**flxA (Protein FlxA) in Escherichia coli**

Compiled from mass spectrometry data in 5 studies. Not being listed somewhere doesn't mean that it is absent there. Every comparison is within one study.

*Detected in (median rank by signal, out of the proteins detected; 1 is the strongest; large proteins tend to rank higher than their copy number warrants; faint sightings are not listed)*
cultured cells	no. 1200 of 2000 (4 studies, 600 to 1800)
biofilm	no. 1700 of 2500 (1 study)

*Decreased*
Escherichia coli BW25113 cells grown in Mueller Hinton broth, exponential phase; tolC ybjP double deletion vs wild type, exponential phase: quantified only in WT exponential (n=3)